Title: Mus musculus Antxr1, Anthrax toxin receptor 1

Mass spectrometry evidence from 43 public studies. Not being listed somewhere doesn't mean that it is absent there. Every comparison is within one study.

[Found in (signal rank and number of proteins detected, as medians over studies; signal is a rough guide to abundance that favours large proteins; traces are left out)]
anterior presomitic mesoderm: no. 680 of 7500 (1 study)
somites: no. 740 of 7500 (1 study)
posterior presomitic mesoderm: no. 820 of 7400 (1 study)
urine: no. 520 of 2000 (1 study)
tendon: no. 580 of 2300 (1 study)
lymph node fibroblastic reticular cells: no. 1100 of 2800 (1 study)
calvarial osteoblasts: no. 1800 of 4800 (1 study)
fibroblasts: no. 2500 of 7900 (1 study)
pulmonary artery smooth muscle cells: no. 1400 of 2200 (1 study)
thoracic aorta: no. 2900 of 7900 (1 study)
blood myeloid cells: no. 2800 of 6000 (1 study)
NIH-3T3 cells: no. 2800 of 5700 (1 study)
embryonic fibroblasts: no. 3200 of 6400 (7 studies, 1400 to 5300)
lung: no. 4000 of 8400 (5 studies, 3100 to 5400)
muscle stem cells: no. 3600 of 6900 (1 study)
tenocytes: no. 3600 of 6200 (1 study)
glomerulus: no. 3800 of 6300 (1 study)
C2C12 cells: no. 4100 of 7200 (1 study)
lung fibroblasts: no. 4500 of 7100 (1 study)
sciatic nerve: no. 4700 of 7100 (2 studies)
hippocampal neurons: no. 4800 of 7300 (2 studies, 4100 to 5400)
brain endothelial cells: no. 4800 of 7200 (1 study)
retina: no. 4900 of 7700 (1 study)
spinal cord stem cell cultures: no. 5000 of 7700 (1 study)

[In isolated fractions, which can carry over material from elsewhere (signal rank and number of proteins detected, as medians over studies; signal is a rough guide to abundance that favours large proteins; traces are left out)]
blood serum, chylomicrons: no. 85 of 320 (1 study)
blood serum, LDL: no. 100 of 400 (1 study)
blood plasma, extracellular vesicles: no. 330 of 1500 (1 study)
B16-F10 cells, extracellular vesicles: no. 360 of 1300 (1 study)
B16-F1R2 cells, extracellular vesicles: no. 390 of 1500 (1 study)
B16-F1 cells, extracellular vesicles: no. 420 of 1500 (1 study)

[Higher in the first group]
Compound 27 Elovl1 inhibitor (7 days) vs vehicle — membrane fraction of bone marrow cells from INR leukemic mice co-cultured with bone marrow endothelial cells — 3.3× (n=3)
32 °C vs 37 °C, both in 350 mOsm/l medium — quiescent primary lung fibroblasts from mice, grown to confluence in culture — 1.4× (n=2)

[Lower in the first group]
adenine-induced chronic kidney disease vs control diet, both vehicle-treated — blood serum of adult male C57BL/6JCrl mice — 1.6× (n=5)
day 3 vs day 0 of reprogramming, CYLD-deficient — mouse embryonic fibroblasts and early iPSC colonies during reprogramming with Yamanaka factors — 1.5× (n=3)
200 nM halofuginone (5 h) vs untreated, in eIF2α S/S cells — mouse embryonic fibroblasts with wild-type eIF2α (S/S) — 1.5× (n=2)

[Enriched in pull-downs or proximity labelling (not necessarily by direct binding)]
anti-IgLON5 antibody-induced IgLON5 cluster proximity labeling vs control IgG labeling — primary hippocampal neurons from wild-type neonatal mice cultured to DIV12, biotinylated by antibody-guided proximity labeling — 5.2× (n=4)
hydroxylamine-treated vs no-hydroxylamine control, LPS-stimulated cells — acyl-biotin exchange pull-downs from immortalized mouse bone marrow-derived macrophages — quantified only in LPS HA+ (n=3)

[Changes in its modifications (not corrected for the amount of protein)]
S360 phosphorylation (Q9CZ52): TNF vs untreated, both insulin-stimulated — mouse 3T3-L1 adipocytes differentiated in culture — 2.5× higher (n=4)
S360 phosphorylation (Q9CZ52): TNF vs untreated, both unstimulated — mouse 3T3-L1 adipocytes differentiated in culture — 1.7× higher (n=4)
S360 phosphorylation (Q9CZ52): 32 °C vs 37 °C, both in 350 mOsm/l medium — quiescent primary lung fibroblasts from mice, grown to confluence in culture — 1.9× higher (n=2)